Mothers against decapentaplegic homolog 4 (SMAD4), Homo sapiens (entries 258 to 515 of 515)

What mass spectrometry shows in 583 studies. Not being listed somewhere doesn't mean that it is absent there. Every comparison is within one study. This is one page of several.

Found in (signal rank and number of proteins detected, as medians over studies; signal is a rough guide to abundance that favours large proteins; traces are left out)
prostate cancer cells | no. 4200 of 9600 (1 study)
GAMG cells | no. 3600 of 7000 (2 studies, 3200 to 3900)
ovarian tumor | no. 3700 of 7300 (3 studies, 3400 to 4000)
MIA PaCa-2 cells | no. 3300 of 6100 (8 studies, middle half 2800 to 3600)
OVCAR-8 cells | no. 3400 of 6300 (2 studies, 3000 to 3800)
SIG-M5 cells | no. 3300 of 5800 (1 study)
SD-1 cells | no. 3300 of 5700 (1 study)
aortic endothelial cells | no. 4000 of 8600 (1 study)
BE(2)-C cells | no. 3700 of 7400 (1 study)
NCI-H1568 cells | no. 3700 of 7200 (1 study)
lymphoma cell lines | no. 4100 of 9100 (1 study)
interventricular septum | no. 3200 of 5400 (1 study)
Kasumi-1 cells | no. 2800 of 4200 (3 studies, 1400 to 2800)
lung adenocarcinoma cells | no. 3700 of 7100 (2 studies, 2700 to 4700)
SaOS-2 cells | no. 3600 of 7000 (1 study)
peripheral blood mononuclear cells | no. 3500 of 6300 (2 studies, 3200 to 3700)
umbilical vein endothelial cells | no. 3400 of 6200 (2 studies, 3200 to 3700)
RCC4 cells | no. 3500 of 6300 (1 study)
HUVEC | no. 3800 of 7500 (4 studies, 2300 to 5700)
liver | no. 3700 of 7000 (3 studies, 3400 to 4600)
A549-hACE2 cells (Homo sapiens with Severe acute respiratory syndrome coronavirus 2) | no. 3600 of 6700 (1 study)
HFFF-TERT fibroblasts (Homo sapiens with human cytomegalovirus) | no. 3800 of 7300 (1 study)
sperm | no. 3600 of 6800 (2 studies, 2700 to 4500)
A549-hACE2 cells | no. 3600 of 6700 (1 study)
MelJuSo cells | no. 3600 of 6700 (1 study)
iPSC-derived midbrain dopaminergic neurons | no. 3600 of 6800 (2 studies, 3400 to 3800)
cholangiocytes | no. 3800 of 7500 (1 study)
T2 cells | no. 3000 of 4700 (1 study)
LNCaP AI cells | no. 3600 of 6700 (1 study)
HepG2 cells | no. 3900 of 7800 (11 studies, middle half 3600 to 4300)
LM2 cells | no. 3800 of 7400 (1 study)
1BR3-hTERT cells | no. 3800 of 7400 (1 study)
SK-N-BE(2) cells | no. 3600 of 6600 (2 studies, 3500 to 3700)
JJN-3 cells | no. 4100 of 8400 (1 study)
colon goblet cells | no. 3700 of 6800 (1 study)
keratinocytes | no. 2900 of 4200 (1 study)
hippocampus | no. 3100 of 4700 (2 studies, 2600 to 3500)
lung endothelial cells | no. 4100 of 8500 (1 study)
blastocyst | no. 3400 of 5800 (1 study)
IMR-90 cells | no. 3900 of 7500 (1 study)
GP2d cells | no. 3500 of 6200 (1 study)
exocrine pancreas | no. 3400 of 5800 (2 studies, 3200 to 3600)
Ishikawa cells | no. 3700 of 6800 (1 study)
renal proximal tubular epithelial cells | no. 3900 of 7500 (1 study)
A549-ACE2 cells (Homo sapiens with Severe acute respiratory syndrome coronavirus 2) | no. 3400 of 5700 (3 studies, 3200 to 4300)
tumor pericytes | no. 3400 of 5600 (1 study)
myotubes | no. 3100 of 4800 (1 study)
colon organoids | no. 3900 of 7500 (1 study)
DLD-1 cells | no. 4300 of 8900 (3 studies, 2800 to 4900)
CA1 region of hippocampus | no. 3300 of 5300 (1 study)
kidney endothelial cells | no. 4200 of 8500 (1 study)
U-87 MG cells | no. 4000 of 7900 (2 studies, 3400 to 4700)
iPSC-derived astrocytes | no. 3800 of 6900 (2 studies, 3600 to 4000)
EA.hy926 cells | no. 4000 of 7900 (2 studies, 3500 to 4600)
urinary bladder | no. 3100 of 4600 (1 study)
143B cells | no. 3100 of 4500 (1 study)
cardiac endothelial cells | no. 4200 of 8400 (1 study)
osteosarcoma cells | no. 3800 of 7100 (1 study)
MEG-01 cells | no. 3900 of 7400 (1 study)
giant cell tumor of bone cells | no. 3800 of 7000 (1 study)
MOLT-4 cells | no. 3400 of 5600 (2 studies, 3000 to 3900)
RKO cells | no. 3900 of 7100 (4 studies, 3300 to 4800)
iPSC-derived microglia | no. 3700 of 6500 (1 study)
renal proximal tubular epithelial cells (Homo sapiens with BK polyomavirus) | no. 4000 of 7500 (1 study)
MRC-5 cells (Homo sapiens with Simian adenovirus Y25 with Severe acute respiratory syndrome coronavirus 2) | no. 3500 of 5900 (1 study)
brain microvascular endothelial cells | no. 3400 of 5300 (3 studies, 3300 to 3900)
bone marrow mesenchymal stem cells | no. 3400 of 5500 (2 studies, 2500 to 4400)
H1299 cells | no. 4000 of 7500 (2 studies, 3900 to 4100)
LS174T cells | no. 3200 of 4700 (2 studies, 2300 to 4100)
LM3 cells | no. 3400 of 5300 (1 study)
WM239A cells | no. 3900 of 7200 (1 study)
A549-ACE2 cells | no. 3400 of 5400 (2 studies)
MV4-11 cells | no. 3800 of 6700 (5 studies, 1700 to 4900)
LNCaP cells | no. 3800 of 6600 (3 studies, 2900 to 4100)
SK-MEL-239 cells | no. 3200 of 4700 (1 study)
ES-2 cells | no. 3300 of 4800 (1 study)
iPSC-derived cardiomyocytes | no. 3800 of 6500 (3 studies, 2900 to 5400)
TEX cells | no. 3900 of 6800 (1 study)
A549 cells (Homo sapiens with Severe acute respiratory syndrome coronavirus 2) | no. 3600 of 6000 (2 studies, 2700 to 4600)
articular chondrocytes | no. 4000 of 7200 (1 study)
Panc 10.05 cells | no. 3500 of 5500 (1 study)
jejunal mucosa | no. 3800 of 6400 (1 study)
SK-N-BE(2) cells (Homo sapiens with Human alphaherpesvirus 3) | no. 3500 of 5600 (1 study)
iPSC-derived dopaminergic neurons | no. 4400 of 8800 (1 study)
H4 cells | no. 3400 of 5100 (1 study)
SK-MEL-28 cells | no. 4900 of 11000 (1 study)
MRC-5 cells | no. 3700 of 5900 (1 study)
breast | no. 3900 of 6600 (2 studies, 3100 to 4700)
granulosa cells | no. 3600 of 5700 (1 study)
esophagus | no. 3700 of 6000 (1 study)
MCF-7 cells | no. 4300 of 8000 (7 studies, 1900 to 5100)
prostate cancer organoids | no. 4100 of 7100 (1 study)
U251 cells | no. 3600 of 5400 (1 study)
PANC-1 cells | no. 4100 of 7200 (2 studies, 3700 to 4500)
BT-20 cells | no. 4400 of 8100 (1 study)
CD4+CCR6+ T cells | no. 3400 of 5000 (1 study)
NCI-H929 cells | no. 4500 of 8500 (1 study)
SKM-1 cells | no. 3800 of 6000 (1 study)
right atrium | no. 3600 of 5300 (1 study)
HFFF-TERT fibroblasts (Homo sapiens with Human betaherpesvirus 5) | no. 4100 of 7000 (2 studies, 3300 to 4900)
head and neck squamous cell carcinoma tumor | no. 4700 of 9200 (1 study)
urothelial cells (Homo sapiens with BK polyomavirus) | no. 4300 of 7500 (1 study)
urothelial cells | no. 4300 of 7500 (1 study)
A375R cells | no. 3700 of 5600 (1 study)
neutrophils | no. 3500 of 5000 (1 study)
THP-1 macrophages | no. 3900 of 6300 (2 studies, 3600 to 4300)
A431 cells | no. 4400 of 8000 (2 studies, 3600 to 5200)
iPSC-derived midbrain progenitor cells | no. 4000 of 6700 (1 study)
NCI-H2030 cells | no. 3900 of 6200 (1 study)
blood outgrowth endothelial cells | no. 4500 of 8300 (1 study)
bronchial epithelial cells | no. 3700 of 5500 (1 study)
osteoblasts | no. 4200 of 7100 (1 study)
LPS141 cells | no. 4100 of 6600 (1 study)
monocyte-derived macrophages | no. 3800 of 5700 (1 study)
H441 cells | no. 4400 of 7700 (2 studies, 4400 to 4500)
MOLM-13 cells | no. 4400 of 7600 (2 studies, 3100 to 5700)
astrocytes (Homo sapiens with Severe acute respiratory syndrome coronavirus 2) | no. 3800 of 5600 (1 study)
breast tumor | no. 4200 of 6700 (1 study)
TIG-3 cells | no. 4200 of 6700 (1 study)
THP-1 macrophages (Homo sapiens with Vaccinia virus) | no. 4300 of 7200 (1 study)
astrocytes (Homo sapiens with Human immunodeficiency virus 1 with Severe acute respiratory syndrome coronavirus 2) | no. 3800 of 5600 (1 study)
cultured cancer cells | no. 4700 of 8300 (1 study)
myocardium | no. 4000 of 6000 (1 study)
Hep3B2.1-7 cells | no. 4200 of 6600 (1 study)
colon cancer cells | no. 4000 of 6100 (1 study)
NB1 cells | no. 4700 of 8300 (2 studies, 3800 to 5700)
AML blasts | no. 4000 of 5800 (2 studies, 3400 to 4500)
Flp-In T-REx 293 cells | no. 4800 of 8300 (1 study)
gastric cancer cell lines | no. 4500 of 7500 (1 study)
KM12L4a cells | no. 3900 of 5600 (1 study)
HUVEC-CS cells | no. 4000 of 5900 (1 study)
endothelial colony forming cells | no. 4800 of 8300 (1 study)
SW1990 cells | no. 4400 of 7000 (1 study)
liver sinusoidal endothelial cells | no. 4400 of 6800 (1 study)
organotypic epidermis | no. 4400 of 6700 (1 study)
iPSC-derived endothelial cells | no. 4400 of 6700 (1 study)
skin organoid epidermis | no. 4500 of 7100 (1 study)
fibroblasts (Homo sapiens with Human betaherpesvirus 5) | no. 4500 of 6900 (1 study)
HMy2.C1R cells | no. 4700 of 7700 (1 study)
cardiac organoids | no. 4400 of 6600 (1 study)
transplanted colon organoids | no. 4400 of 6700 (1 study)
BJ-5ta cells | no. 4400 of 6400 (1 study)
CD4+ T cells | no. 4900 of 7700 (2 studies, 4600 to 5100)
intestinal organoid monolayers (Homo sapiens with microbial community) | no. 4400 of 6300 (1 study)
KBM-7 cells | no. 4800 of 7500 (1 study)
cultured breast cell line | no. 4600 of 6900 (1 study)
placenta barrier model | no. 4700 of 7000 (1 study)
SW1463 cells | no. 5200 of 8600 (1 study)
HFF-1 cells | no. 4800 of 7200 (2 studies, 3500 to 6100)
T47D cells | no. 4700 of 6900 (1 study)
OVCAR-3 cells | no. 5300 of 8700 (2 studies, 4400 to 6200)
OV231 cells | no. 4900 of 7200 (1 study)
valve interstitial cells | no. 5100 of 7600 (1 study)
iPSC-derived macrophages | no. 5700 of 9100 (1 study)

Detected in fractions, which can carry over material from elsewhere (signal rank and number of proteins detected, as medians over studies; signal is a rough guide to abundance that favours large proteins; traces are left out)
HD-MB03 cells, nucleus | no. 510 of 2200 (1 study)
BEAS-2B cells, nucleus | no. 720 of 3600 (1 study)
naive pluripotent stem cells, chromatin | no. 1600 of 5600 (1 study)

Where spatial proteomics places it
nucleus | HEK293 cells, U2OS cells

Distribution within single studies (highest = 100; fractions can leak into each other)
haematopoietic and lymphoid cancer cell lines 100, bone cancer cell lines 77, soft tissue cancer cell lines 76, prostate cancer cell lines 75, down to pancreas cancer cell lines 27
HCC1187 cells 100, HCC1569 cells 61, BT-549 cells 52, HCC70 cells 50, down to SK-BR-3 cells 26
SUM149PT cells 100, CAL-51 cells 88, MDA-MB-157 cells 67, T47D cells 67, down to HCC1419 cells 49
induced pluripotent stem cells 100, RKO cells 38, HT-29 cells 16
RS4;11 cells 100, MM1 cells 100, PLB-985 cells 87, HEL92.1.7 cells 84, down to SKM-1 cells 35
MHH-CALL-2 cells 100, NALM-16 cells 78, NALL-1 cells 75, ALL-SIL cells 74, down to MOLT-16 cells 41
COR-L24 cells 100, TT cells 43, KYSE-270 cells 3, SU.86.86 cells 1
SK-N-AS cells 100, Jurkat cells 69, HEK293T cells 61, CAL-33 cells 5
Huh7 cells 100, HuH-6 cells 71, PLC/PRF/5 cells 66, HepG2 cells 65, down to SNU-182 cells 37
BLM cells 100, SK-MEL-147 cells 94, SK-MEL-2 cells 84, NCI-H1975 cells 75, down to MCF7 cells 28
MIA PaCa-2 cells 100, Panc 10.05 cells 57, PANC-1 cells 36, SW1990 cells 34
Huh7 cells 100, Huh-6 cells 71, PLC/PRF/5 cells 66, PH5CM-LTb1 cells 65, down to SNU-182 cells 36
A2780 cells 100, SK-OV-3 cells 71, CaOV3 cells 61, OVSAHO cells 58, down to NIH:OVCAR-3 cells 28
fractions of neural stem cells: nucleus 100, whole 51, cytosol 36
K562 cells 100, NOMO-1 cells 60, MOLM-16 cells 50
fractions of HEK293T cells: whole 100, microsomes 63, REEP5-positive ER membrane vesicles 29

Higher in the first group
22Rv1 prostate cancer cells vs benign RWPE-1 cells, both in MEM, in human 22Rv1 prostate cancer cells vs human RWPE-1 benign prostate epithelial cells: 2.7x (n=3)
NS1 G184R vs NS1 G184 virus (dsRNA-binding mutant, F103/M106 background), in human A549 cells: 1.5x (n=6)
SARS-CoV-2 infection (24 h) vs mock, in human Calu-3 cells: 1.3x (n=3)
BRG1 knockout after 8 months vs early time point, in human HCT116 colorectal cancer cells: 1.6x (n=2)
iPSC 201B7 vs parental dermal fibroblasts, in human induced pluripotent stem cells 201B7 vs human dermal fibroblasts HDF1388 in culture: 2.2x (n=3)
day 34 vs day 22 of differentiation, in kidney organoids differentiated from human induced pluripotent stem cells: 1.6x (n=3)
large cell neuroendocrine carcinoma vs adenocarcinoma, in early-stage non-small cell lung cancer tumours: 1.5x (n=10)
PC3 prostate cancer cells vs benign RWPE-1 cells, both in MEM, in human PC3 prostate cancer cells vs human RWPE-1 benign prostate epithelial cells: 1.7x (n=3)

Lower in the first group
6 Gy irradiation (48 h) vs untreated, in PBRM1 knockout cells, in human 1BR3-hTERT immortalized fibroblasts: 1.3x (n=2)
EBV infection (14 days) vs uninfected, in primary B cells isolated from human peripheral blood and cultured: 1.3x (n=3)
EBV infection (28 days) vs uninfected, in primary B cells isolated from human peripheral blood and cultured: 1.3x (n=3)
DZNep vs vehicle, mock-infected, in primary normal human bronchial epithelial cells (NHBE) grown in culture: 1.5x (n=6)
cortical organoids (IDMA medium) vs undifferentiated iPSCs, in 10-week cortical organoids differentiated from human induced pluripotent stem cells vs human induced pluripotent stem cells (UCLiOO017-A-1 line): 1.6x (n=3)
cortical organoids (BrainPhys medium) vs undifferentiated iPSCs, in 10-week cortical organoids differentiated from human induced pluripotent stem cells vs human induced pluripotent stem cells (UCLiOO017-A-1 line): 3.9x (n=3)
neoplastic parenchyma vs histologically healthy acinar parenchyma, in microdissected parenchymal regions of pancreas from pancreatic ductal adenocarcinoma patients: 2x (n=9)
5 µM FRB44 vs untreated, in patient-derived GNS166 glioma stem cells cultured as adherent neural stem cell cultures: 1.6x (n=4)
5 µM FRB56 vs untreated, in patient-derived GNS166 glioma stem cells cultured as adherent neural stem cell cultures: 1.8x (n=4)
MRPS27 knockout vs wild type, in human HEK293 cells: 1.9x (n=4)
day 12 of hepatogenic differentiation vs day 0 undifferentiated, in human induced pluripotent stem cells undergoing hepatogenic differentiation: 2.2x (n=4)
day 12 of HC3X differentiation vs day 0 undifferentiated, in human induced pluripotent stem cells undergoing hepatogenic differentiation: 2.8x (n=4)
HCMV infection (72 h) vs mock, in ZAP knockout cells, in human HFF-1 foreskin fibroblasts: 1.9x (n=4)
venetoclax-azacitidine resistant subline vs parental, in human HL-60 acute myeloid leukemia cells: 1.5x (n=4)
sodium butyrate (0.5 mM, 5 days) vs undifferentiated, in human HL-60 clone 15 cells: 2.3x (n=4)
sodium butyrate plus IL-5 (5 days) vs undifferentiated, in human HL-60 clone 15 cells: 2x (n=4)
ionizing radiation-induced senescence vs proliferating cells, in human hTERT RPE-1 retinal pigment epithelial cells: 2.8x (n=4)
Inflachromene (5 days) vs untreated, in proliferative early-passage human IMR90 lung fibroblasts: 1.8x (n=3)
induced hepatocytes vs iPSCs, both control, in induced hepatocytes differentiated from human iPSCs in culture vs human induced pluripotent stem cells: 1.6x (n=5)
Ngn2-induced neurons (18 days) vs hiPSCs, in human hiPSC-derived Ngn2-induced neurons vs human hiPSCs: 1.6x (n=2)
day 4 vs day 0 of neuronal differentiation, in H9 human embryonic stem cells differentiating into induced neurons by NGN2 induction: 1.5x (n=2)
day 6 vs day 0 of neuronal differentiation, in H9 human embryonic stem cells differentiating into induced neurons by NGN2 induction: 1.5x (n=2)
day 12 vs day 0 of neuronal differentiation, in H9 human embryonic stem cells differentiating into induced neurons by NGN2 induction: 1.4x (n=2)
9 days of differentiation vs undifferentiated iPSCs, in human iPSC-derived NGN2-induced glial-free excitatory neurons (igNeurons) differentiated from iPSCs: 3.1x (n=3)
day 40 neurons vs undifferentiated iPSCs, in human iPSC-derived NGN2-induced glial-free excitatory neurons (igNeurons) differentiated from iPSCs: 5.7x (n=3)
day 60 vs day 5 of maturation, wild type, in human iPSC-derived cardiomyocytes: 3x (n=3)
day 60 vs day 5 of maturation, cTnC D65A mutant, in human iPSC-derived cardiomyocytes: 2.6x (n=3)
day 17 of differentiation vs day 0, in human induced pluripotent stem cells differentiated into keratinocytes in culture: 2x (n=5)
day 14 of neuronal differentiation vs undifferentiated iPSCs, in human KOLF2.1J iPSCs differentiated into neurons in culture: 1.5x (n=5)
day 21 of neuronal differentiation vs undifferentiated iPSCs, in human KOLF2.1J iPSCs differentiated into neurons in culture: 1.9x (n=5)
day 28 of neuronal differentiation vs undifferentiated iPSCs, in human KOLF2.1J iPSCs differentiated into neurons in culture: 2.1x (n=5)
day 4 of differentiation vs day 0 iPSCs, in human Ff-I01 iPSCs differentiated into hepatocyte-like cells in 2D culture: 1.4x (n=2)
day 7 of differentiation vs day 0 iPSCs, in human Ff-I01 iPSCs differentiated into hepatocyte-like cells in 2D culture: 1.5x (n=3)
day 9 of differentiation vs day 0 iPSCs, in human Ff-I01 iPSCs differentiated into hepatocyte-like cells in 2D culture: 1.5x (n=3)
day 11 of differentiation vs day 0 iPSCs, in human Ff-I01 iPSCs differentiated into hepatocyte-like cells in 2D culture: 1.5x (n=3); this study has 3 more such comparisons
apical-out suspension culture vs Matrigel culture, both in differentiation medium for 6 days, in human jejunal enteroids derived from adult stem cells: 3.8x (n=4)
long-term estrogen-deprived (LTED) vs parental, both serum-starved and unstimulated, in human MCF7 breast cancer cells: 1.9x (n=3)
long-term estrogen-deprived (LTED) cells in their own estrogen-free medium vs parental cells in normal medium, in human MCF7 breast cancer cells: 1.8x (n=3)
long-term estrogen deprivation vs parental regular medium, in human MCF7 breast cancer cells: 2.1x (n=3)
palbociclib (7 days) vs DMSO, in serum-containing medium, in human MDA-MB-231 breast cancer cells: 1.9x (n=2)
palbociclib (7 days) vs DMSO, serum-free medium for the last 24 h, in human MDA-MB-231 breast cancer cells: 1.6x (n=3)
IGF1 supplementation vs none, day 5 of differentiation, in primary human myotubes differentiated in culture from skeletal muscle myoblasts in serum-free medium: 1.6x (n=4)
day 10 vs day 1 of differentiation, without IGF1, in primary human myotubes differentiated in culture from skeletal muscle myoblasts in serum-free medium: 1.7x (n=4)
day 18 vs day 0 of neuronal induction, 2D culture, in human ReNcell neural stem cells differentiated into neurons: 1.9x (n=2)
day 18 vs day 0 of neuronal induction, 3D culture, in human ReNcell neural stem cells differentiated into neurons: 1.4x (n=2)
FT671 vs DMSO, undifferentiated, in human SH-SY5Y neuroblastoma cells: 1.7x (n=3)
retinoic acid in 10% FBS for 6 days vs undifferentiated, in human SH-SY5Y neuroblastoma cells: 1.5x (n=3)
differentiation for 10 days vs undifferentiated, wild type, in human SH-SY5Y neuroblastoma cells: 1.8x (n=3)
PMA-differentiated M0 macrophages vs undifferentiated THP-1 monocytes, in PMA-differentiated human THP-1 macrophages vs human THP-1 cells: 1.6x (n=3)
TBXT-inhibiting DARPin D4 vs control DARPin E3_5, both with non-targeting sgRNA, in human UM-Chor1 chordoma cells expressing Cas9: 1.6x (n=3)
TA shRNA knockdown vs no knockdown, both with doxycycline for 9 days, in human WaGa Merkel cell carcinoma cells: 1.8x (n=3)
TA shRNA knockdown vs wild type (10 days), in human WaGa Merkel cell carcinoma cells: 1.5x (n=3)
aging vs control, in human WI-38 fibroblast cells: 2.6x

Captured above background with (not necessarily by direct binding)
IQGAP3 promoter region 1 DNA pull-down vs control pull-down, in biotinylated DNA pull-downs from nuclear extracts of human glioblastoma stem cells: 17x (n=2)
IQGAP3 promoter region 2 DNA pull-down vs control pull-down, in biotinylated DNA pull-downs from nuclear extracts of human glioblastoma stem cells: 24x (n=2)
RPN11-biotin pull-down vs untagged wild-type control, not crosslinked, in streptavidin pull-downs from human HCT116 cells: quantified only in RPN11 bait (n=2)
GFP-NRBP1 pull-down vs wild-type cells (no GFP), untreated, in anti-GFP pull-downs from human HEK293 cells: 2.5x (n=5, technical repeats)
GlcNAz labeling vs no GlcNAz, in GlcNAz click-chemistry pull-downs from human HEK293T cells: 4.5x (n=3)
EZH2 ProtA-TurboID vs IgG control, after DMSO, in human NCI-H69 small cell lung cancer cells: 2.1x (n=3)
APEX2-CCNF biotinylation with biotin-phenol vs without biotin-phenol, in streptavidin pull-downs from human SH-SY5Y cells stably expressing myc-APEX2-CCNF: quantified only in with biotin-phenol (n=3)

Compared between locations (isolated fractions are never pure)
nucleus vs cytosol, resting cells, in Homo sapiens CD4+ T cells: 2.5x lower (n=3)
membrane/organelle fraction vs cytosol, resting cells, in Homo sapiens CD4+ T cells: 2x lower (n=3)
embryonic stem cells vs foreskin fibroblasts, in Homo sapiens: 3.4x higher (n=3)
foreskin fibroblasts vs H9 embryonic stem cells, in Homo sapiens: 1.6x lower (n=3)
foreskin fibroblasts vs HS980 embryonic stem cells, in Homo sapiens: 1.5x lower (n=3)
microsomes vs cell lysate, in human HEK293T cells expressing cleavable epitope-tagged REEP5: 1.6x lower (n=3)
HT-29 cells vs iPSCs, in Homo sapiens: 6.1x lower (n=3)
HUVECs vs iPSCs, in Homo sapiens: 2.2x lower (n=3)
nucleus vs whole cell input, in human neural stem cells: 1.9x higher (n=4)
nucleus vs cytosol, in human neural stem cells: 2.5x higher (n=4)
hSYN1::dTomato+ neurons vs SOX2::EGFP+ progenitors at day 40, in Homo sapiens: 1.3x lower (n=3)
hSYN1::dTomato+ neurons vs SOX2::EGFP+ progenitors at day 60, in Homo sapiens: 1.4x lower (n=3)
RKO cells vs iPSCs, in Homo sapiens: 2.6x lower (n=3)

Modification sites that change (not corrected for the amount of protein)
Y131 phosphotyrosine (Q13485): BTK L528W vs wild-type BTK, both DMSO-treated, in human TMD8 lymphoma cells expressing BTK: 1.5x lower (n=2)
Y95 tyrosine phosphorylation (Q13485): CSK inhibitor (15 min) vs DMSO, in human TMD8 B-cell lymphoma cells: 1.6x lower (n=3)
Y95 tyrosine phosphorylation (Q13485): CSK inhibitor (120 min) vs DMSO, in human TMD8 B-cell lymphoma cells: 1.6x lower (n=3)